Metabolites in liver of young male C57BL/6J mice injected with PBS

Livers were taken from young male C57BL/6J mice 3 hours after an intraperitoneal injection of PBS. They served as vehicle controls in a study of alpha-ketoglutarate supplementation. Metabolites were measured by targeted LC-MS/MS in negative ion mode.

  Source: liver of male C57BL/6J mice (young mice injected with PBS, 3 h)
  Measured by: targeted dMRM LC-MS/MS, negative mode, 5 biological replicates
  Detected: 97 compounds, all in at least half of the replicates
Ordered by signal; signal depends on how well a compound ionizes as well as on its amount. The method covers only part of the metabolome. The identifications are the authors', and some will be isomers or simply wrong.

1. Glycerol 3-phosphate
2. Glutathione
3. Malic acid
4. Taurine
5. Succinic acid
6. Glutamic acid
7. dGMP
8. Xanthine
9. UMP
10. Lactic acid
11. Xanthosine
12. Taurocholic acid
13. Glutathione disulfide
14. 3-Hydroxybutyric acid
15. Uridine
16. Gluconic acid
17. Aspartic acid
18. N-Acetylglutamic acid
19. Hypoxanthine
20. IMP
21. Dihydroxyacetone phosphate
22. Methionine
23. Sedoheptulose 7-phosphate
24. Arabinose 5-phosphate
25. Tyrosine
26. gamma-Glutamylcysteine
27. CMP
28. Glutamine
29. Pantothenic acid
30. Ketovaleric acid
31. Tryptophan
32. Uric acid
33. S-Adenosylhomocysteine
34. Malonic acid
35. Maltose
36. Arabinose
37. NAD+
38. Phosphoethanolamine
39. cis-Aconitic acid
40. 3-Methylpyruvic acid
41. Nicotinic acid mononucleotide
42. Pyruvic acid
43. Thiamine
44. UDP-N-acetylglucosamine
45. Uracil
46. 2-Oxoglutaric acid
47. Serine
48. Ketoleucine
49. Itaconic acid
50. Histidine
51. Threonine
52. N-Acetylaspartic acid
53. Fructose 1,6-bisphosphate
54. 2-Phosphoglyceric acid
55. N-Acetylneuraminic acid
56. Carnitine
57. N-Acetylglucosamine phosphate
58. Adenylosuccinic acid
59. Asparagine
60. Homocitric acid
61. Maleic acid
62. N-Carbamoylaspartic acid
63. Allantoin
64. 4-Hydroxyglutamic acid
65. 5'-Methylthioadenosine
66. Isoleucine
67. Pyridoxal 5'-phosphate
68. Riboflavin
69. 4-Pyridoxic acid
70. Acetoacetic acid
71. Nicotinic acid
72. Adenine
73. Pyridoxal
74. Creatine
75. Citrulline
76. Orotic acid
77. Glycine
78. Cysteine
79. dCMP
80. cAMP
81. FAD
82. Mevalonic acid
83. Arginine
84. Leucine
85. Glyceric acid
86. UDP
87. Phosphoenolpyruvic acid
88. Argininosuccinic acid
89. Quinolinic acid
90. dGDP
91. Cystine
92. Proline
93. Cystathionine
94. trans-4-Hydroxyproline
95. IDP
96. Coenzyme A
97. dAMP

Glutathione and its disulfide rank high, in line with the liver's central role in detoxification. Taurocholic acid is also prominent; it is the main conjugated bile acid made by mouse liver. Intensities depend on each compound's ionization, so ranks between metabolites are approximate.